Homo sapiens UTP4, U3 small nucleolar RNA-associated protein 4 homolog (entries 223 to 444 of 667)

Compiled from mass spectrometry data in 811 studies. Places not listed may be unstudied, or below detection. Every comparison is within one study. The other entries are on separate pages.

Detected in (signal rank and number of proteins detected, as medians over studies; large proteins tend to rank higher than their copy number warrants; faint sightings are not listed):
NB4 cells	no. 1900 of 4900 (2 studies, 1800 to 2000)
HPNE cells	no. 2000 of 4900 (1 study)
SK-MEL-28 cells	no. 2300 of 7000 (2 studies, 1900 to 2800)
VL-17A cells	no. 2200 of 6100 (1 study)
A431/CCKBR cells	no. 1700 of 3500 (1 study)
iPS cells	no. 1700 of 3800 (4 studies, 1300 to 2400)
BT-474 cells	no. 2400 of 7700 (2 studies, 1800 to 3100)
MM.1S cells	no. 2100 of 5600 (8 studies, middle half 1900 to 2400)
HCCLM3 cells	no. 2100 of 5800 (1 study)
A431 cells	no. 2500 of 7900 (3 studies, 1400 to 2500)
EA.hy926 cells	no. 2500 of 7900 (2 studies, 2100 to 2900)
ACH-3P cells	no. 1400 of 2600 (1 study)
LNCaP cells	no. 2200 of 6100 (6 studies, 1500 to 4500)
prostate tumor orthograft (Homo sapiens with Mus musculus)	no. 1500 of 3000 (1 study)
A-498 cells	no. 2100 of 5300 (2 studies, 2000 to 2100)
C-28/I2 cells	no. 1800 of 3800 (1 study)
colon cancer cells	no. 2200 of 6100 (1 study)
MCF7 cells	no. 2300 of 6400 (16 studies, middle half 1600 to 3400)
2102Ep cells	no. 1600 of 3200 (1 study)
SCC-25 cells	no. 1600 of 3300 (1 study)
bone marrow mesenchymal progenitor cells	no. 1700 of 3500 (1 study)
HBLAK cells	no. 1400 of 2400 (1 study)
T24 cells	no. 2500 of 7700 (2 studies, 1500 to 3500)
MDA-MB-231 cells	no. 2000 of 5100 (25 studies, middle half 1500 to 2800)
SEM cells	no. 2600 of 8100 (1 study)
SW1990 cells	no. 2400 of 7000 (1 study)
SeAx cells	no. 1700 of 3500 (1 study)
OVCAR-8 cells	no. 2300 of 6300 (2 studies, 1800 to 2800)
SET-2 cells	no. 2200 of 5900 (1 study)
A549-hACE2 cells (Homo sapiens with Severe acute respiratory syndrome coronavirus 2)	no. 2400 of 6700 (1 study)
TT cells	no. 2600 of 8100 (1 study)
MM6 cells	no. 2200 of 5900 (1 study)
Panc-1 cells	no. 2400 of 6600 (5 studies, 1600 to 3000)
NCI-H1975 cells	no. 2600 of 7900 (1 study)
BT12 cells	no. 1400 of 2400 (1 study)
blastocyst	no. 2200 of 5800 (1 study)
H9 embryonic stem cells	no. 2000 of 4600 (1 study)
Ewing sarcoma xenograft tumors (Homo sapiens with Mus musculus)	no. 2200 of 5600 (1 study)
GAMG cells	no. 2500 of 7000 (2 studies, 2200 to 2800)
germinal vesicle oocytes	no. 2300 of 6000 (1 study)
OCI-AML5 cells	no. 2300 of 5900 (1 study)
MOLM-13 cells	no. 2300 of 5800 (3 studies, 1800 to 2400)
HepAD38 cells	no. 2000 of 4400 (1 study)
CuFi-5 cells	no. 1800 of 3700 (1 study)
naive pluripotent stem cells	no. 1900 of 4300 (1 study)
iPSC-derived neural cells	no. 2700 of 8300 (1 study)
AML cells	no. 2300 of 5800 (4 studies, 1200 to 2900)
T cells	no. 1900 of 4000 (3 studies, 1500 to 3400)
Kasumi-1 cells	no. 2200 of 5200 (2 studies, 2100 to 2200)
451Lu cells	no. 1900 of 4000 (1 study)
cancer-associated fibroblasts	no. 2500 of 6700 (2 studies, 1500 to 3400)
RPMI-8226 cells	no. 2400 of 6200 (2 studies, 2200 to 2500)
iPSC-derived neuronal cells	no. 2600 of 7600 (1 study)
MV4-11 cells	no. 2500 of 6700 (5 studies, 2100 to 4900)
peripheral blood leukemia cells	no. 2300 of 5600 (3 studies, 2300 to 2600)
C1R cells	no. 1400 of 2200 (1 study)
A549-hACE2 cells	no. 2500 of 6700 (1 study)
brainstem organoids	no. 1700 of 3000 (1 study)
DLD-1 cells	no. 1900 of 3800 (9 studies, middle half 1800 to 2100)
PL-21 cells	no. 2300 of 5700 (1 study)
hESC-derived organoids	no. 2600 of 7200 (1 study)
A1847 cells	no. 2000 of 4400 (1 study)
HPAF-II cells	no. 2200 of 4900 (1 study)
induced neurons	no. 2700 of 7600 (3 studies, 2200 to 5600)
UT-7 cells	no. 2400 of 5900 (1 study)
SK-MEL-2 cells	no. 2500 of 6600 (1 study)
22Rv1 cells	no. 2300 of 5600 (4 studies, 1700 to 2700)
glioma stem cells	no. 2600 of 7000 (3 studies, 1700 to 2900)
SK-HEP-1 cells	no. 1900 of 3600 (1 study)
ACHN cells	no. 1800 of 3400 (1 study)
brain endothelial cells	no. 2900 of 8500 (1 study)
CD34+ hematopoietic stem/progenitor cells	no. 2600 of 7000 (1 study)
vertebra bone marrow	no. 2300 of 5400 (1 study)
MCF7 and T47D cells	no. 2700 of 7400 (1 study)
cholangiocytes	no. 2700 of 7500 (1 study)
AsPC-1 cells	no. 2300 of 5300 (2 studies, 2100 to 2500)
glioblastoma stem cells	no. 1700 of 2900 (2 studies, 1400 to 2000)
EOL-1 cells	no. 2400 of 5900 (1 study)
BJ-5ta cells	no. 2500 of 6400 (1 study)
COR-L24 cells	no. 2900 of 8500 (1 study)
OCI-AML2 cells	no. 2300 of 5200 (2 studies, 2000 to 2700)
iPSC-derived cardiomyocyte differentiation culture	no. 2100 of 4400 (1 study)
HFFF-TERT fibroblasts (Homo sapiens with Human betaherpesvirus 5)	no. 2700 of 7000 (2 studies, 2200 to 3100)
HK-2 cells	no. 2200 of 4600 (2 studies, 2000 to 2400)
SK-N-SH cells (Homo sapiens with Severe acute respiratory syndrome coronavirus 2)	no. 2200 of 4600 (1 study)
mesenchymal stem cells	no. 2700 of 6900 (2 studies, 1700 to 3600)
patient-derived tumoroids	no. 2600 of 6600 (1 study)
NUGC cells	no. 1500 of 2200 (1 study)
peripheral blood AML blasts	no. 2400 of 5500 (1 study)
HFF-1 cells (Homo sapiens with Human betaherpesvirus 5)	no. 2300 of 5100 (1 study)
soleus muscle	no. 2500 of 5800 (1 study)
LM3 cells	no. 2400 of 5300 (1 study)
HFFF-TERT fibroblasts (Homo sapiens with Vaccinia virus)	no. 2700 of 6900 (2 studies, 2500 to 3000)
ECRF24 cells	no. 1900 of 3300 (1 study)
N/TERT keratinocytes	no. 2300 of 4700 (1 study)
mobilized peripheral blood CD34+ cells	no. 3000 of 8300 (1 study)
NCI-H660 cells	no. 3200 of 9500 (1 study)
skin organoid epidermis	no. 2800 of 7100 (1 study)
triple-negative breast cancer cells	no. 1600 of 2300 (1 study)
liver sinusoidal endothelial cells	no. 2700 of 6800 (1 study)
LPS141 cells	no. 2700 of 6600 (1 study)
liver	no. 2600 of 6100 (3 studies, 260 to 4900)
THP-1 cells	no. 2500 of 5500 (14 studies, middle half 1600 to 2700)
WM239A cells	no. 2800 of 7200 (1 study)
2-cell embryo	no. 2600 of 6100 (1 study)
Expi293F cells	no. 2000 of 3400 (1 study)
A549 cells (Homo sapiens with Severe acute respiratory syndrome coronavirus 2)	no. 2100 of 4100 (4 studies, 1500 to 3400)
iPSC-derived macrophages	no. 3200 of 9100 (1 study)
HFFF-TERT fibroblasts	no. 2800 of 6900 (2 studies, 2600 to 3000)
Ewing sarcoma cells	no. 2900 of 7300 (1 study)
MCF7-TR cells	no. 1900 of 3100 (1 study)
SK-OV-3 cells	no. 2400 of 4900 (1 study)
lentoid bodies	no. 3200 of 8700 (1 study)
organotypic epidermis	no. 2800 of 6700 (1 study)
keratinocytes	no. 2200 of 4200 (5 studies, 1800 to 2500)
Caki-1 cells	no. 2000 of 3400 (1 study)
U251 cells	no. 2800 of 6600 (2 studies, 2400 to 3200)
kidney endothelial cells	no. 3200 of 8500 (1 study)
pelvis bone marrow	no. 2500 of 5500 (1 study)
peripheral blood mononuclear cells	no. 2600 of 5700 (2 studies, 1500 to 3700)
neural progenitor cells	no. 2900 of 7300 (3 studies, 1900 to 3700)
memory T cells	no. 2600 of 5500 (1 study)
CD4+ CAR-T cells	no. 2500 of 5100 (1 study)
SUP-T1 cells	no. 1900 of 3100 (1 study)
ML-2 cells	no. 2700 of 5800 (1 study)
lung endothelial cells	no. 3200 of 8500 (1 study)
leukemic stem/progenitor cells	no. 3100 of 7800 (1 study)
JSQ-3 cells	no. 2000 of 3300 (1 study)
MD55A3 cells	no. 3100 of 7700 (1 study)
RD cells (Homo sapiens with Enterovirus A71)	no. 1800 of 2600 (1 study)
melanoma cells	no. 3000 of 7400 (1 study)
imBMEP-A cells	no. 2100 of 3500 (1 study)
RPE1 cells	no. 2500 of 5100 (2 studies, 2200 to 2800)
NCI-H2030 cells	no. 2700 of 5600 (2 studies, 2200 to 3100)
hepatic stellate cells	no. 2800 of 6400 (1 study)
MOLT-4 cells	no. 2700 of 5600 (2 studies, 2100 to 3200)
diffuse intrinsic pontine glioma cells	no. 1800 of 2600 (1 study)
BT-549 cells	no. 3000 of 7200 (2 studies, 2200 to 3900)
Mono-Mac-6 cells	no. 2800 of 6000 (1 study)
VCaP cells	no. 2800 of 6300 (2 studies, 2000 to 3600)
OCI-AML3 cells	no. 2400 of 4300 (3 studies, 2300 to 2700)
DAOY cells	no. 2800 of 5900 (2 studies, 2500 to 3100)
amniotic fluid cells	no. 1900 of 2700 (1 study)
naive T cells	no. 2700 of 5400 (1 study)
HFFF2 cells	no. 3000 of 6700 (1 study)
EBC-1 cells	no. 3000 of 7100 (1 study)
KBM-7 cells	no. 3200 of 7500 (1 study)
MFM223 and MDA-MB-231 cells	no. 3000 of 6900 (1 study)
92-1 cells	no. 2000 of 2900 (1 study)
chronic lymphocytic leukemia cells	no. 2300 of 4000 (2 studies, 2000 to 2600)
trophoblast stem cells	no. 2600 of 5200 (2 studies, 2000 to 3200)
breast tumor	no. 2500 of 4600 (1 study)
SW48 cells	no. 2100 of 3400 (1 study)
Huh7 xenograft tumor (Homo sapiens with Mus musculus)	no. 2500 of 4400 (1 study)
HSMM-C3 cells	no. 2400 of 4100 (1 study)
AC16 cells	no. 3000 of 6500 (2 studies, 2000 to 4000)
PNT1A cells	no. 2700 of 5300 (1 study)
pericytes	no. 3000 of 6500 (1 study)
OKF6/TERT1 cells	no. 2400 of 4100 (1 study)
lung	no. 3500 of 8800 (3 studies, 3100 to 5500)
aortic endothelial cells	no. 3500 of 8600 (1 study)
CaOV3 cells	no. 2600 of 5000 (1 study)
iPSC-derived cardiomyocytes	no. 3000 of 6400 (4 studies, 1600 to 3400)
ChiPS4 cells	no. 2300 of 3900 (1 study)
SK-N-SH cells	no. 2200 of 3300 (1 study)
HBEC3-KT cells	no. 2600 of 4600 (1 study)
NCI-H292 cells	no. 2900 of 6000 (1 study)
HLE-B3 cells	no. 2600 of 4600 (1 study)
CCRF-CEM cells	no. 2300 of 3600 (1 study)
colorectal tumor	no. 3400 of 8000 (2 studies, 2300 to 4600)
HFF-1 cells	no. 3200 of 7200 (2 studies, 3100 to 3400)
endothelial cells	no. 2500 of 4300 (1 study)
UPMM3 cells	no. 2200 of 3200 (1 study)
DKFZ-BT40 cells	no. 2900 of 5600 (1 study)
SK-N-BE(2) cells	no. 3100 of 6600 (2 studies, 1100 to 5100)
skeletal muscle	no. 2800 of 5100 (1 study)
Hs 578T cells	no. 2900 of 5500 (1 study)
liver metastasis	no. 3300 of 7000 (1 study)
cardiac endothelial cells	no. 3600 of 8400 (1 study)
cerebral organoids	no. 3000 of 6100 (4 studies, 1300 to 4000)
limbal epithelial stem cells	no. 2500 of 4100 (1 study)
bronchial epithelial cells (Homo sapiens with Severe acute respiratory syndrome-related coronavirus)	no. 2900 of 5400 (1 study)
umbilical vein endothelial cells	no. 2900 of 5600 (4 studies, 1900 to 3700)
PEER cells	no. 2300 of 3400 (1 study)
skin	no. 2800 of 5200 (3 studies, 2500 to 3600)
T47D cells	no. 3000 of 5900 (3 studies, 2100 to 3700)
SNU-387 cells	no. 3200 of 6300 (2 studies, 1300 to 5000)
iPSC-derived midbrain progenitor cells	no. 3300 of 6700 (1 study)
Capan-2 cells	no. 2800 of 4900 (1 study)
AC16 cells (Homo sapiens with Severe acute respiratory syndrome coronavirus 2)	no. 2600 of 4400 (1 study)
HEL cells	no. 3000 of 5500 (1 study)
HCT-15 cells	no. 3000 of 5400 (1 study)
endothelial colony forming cells	no. 3700 of 8300 (1 study)
liver endothelial cells	no. 3700 of 8400 (1 study)
P12-ICHIKAWA cells	no. 2300 of 3300 (1 study)
NT2-D1 cells	no. 2800 of 4800 (1 study)
brain microvascular endothelial cells	no. 2900 of 5100 (4 studies, 2500 to 3400)
pericytes (Homo sapiens with Human immunodeficiency virus 1 with Severe acute respiratory syndrome coronavirus 2)	no. 3300 of 6500 (1 study)
IMR-90 cells	no. 3500 of 7500 (1 study)
iPSC-derived microglia	no. 3400 of 6700 (2 studies, 2600 to 4100)
hematopoietic stem cells	no. 2400 of 3500 (1 study)
BT40 cells	no. 2800 of 4600 (1 study)
astrocytes	no. 3100 of 5600 (1 study)
bronchial epithelial cells (Homo sapiens with Severe acute respiratory syndrome coronavirus 2)	no. 3000 of 5400 (1 study)
KURAMOCHI cells	no. 3000 of 5100 (1 study)
astrocytes (Homo sapiens with Human immunodeficiency virus 1 with Severe acute respiratory syndrome coronavirus 2)	no. 3100 of 5600 (1 study)
HK-2 cells (Homo sapiens with Severe acute respiratory syndrome coronavirus 2)	no. 2800 of 4300 (1 study)
placenta barrier model	no. 3500 of 7000 (1 study)
pericytes (Homo sapiens with Severe acute respiratory syndrome coronavirus 2)	no. 3400 of 6500 (1 study)
CD34+ bone marrow cells	no. 2700 of 4100 (1 study)
granulosa cells	no. 3000 of 5200 (2 studies, 3000 to 3100)
cardiac organoids	no. 3400 of 6600 (1 study)
low-grade serous ovarian carcinoma cell lines	no. 3200 of 5500 (1 study)
H4 cells	no. 3100 of 5100 (1 study)
DKFZ-BT66 cells	no. 3300 of 5700 (1 study)
skin tumor	no. 3500 of 6500 (1 study)
retinal pigment epithelium	no. 3700 of 7100 (1 study)
THP-1 macrophages	no. 3100 of 5200 (4 studies, 2400 to 3600)
blood outgrowth endothelial cells	no. 4000 of 8300 (1 study)
neural stem cells	no. 4000 of 8400 (2 studies, 3000 to 5000)
bronchial epithelial cells	no. 3200 of 5500 (1 study)
pancreatic stellate cells	no. 2800 of 4200 (1 study)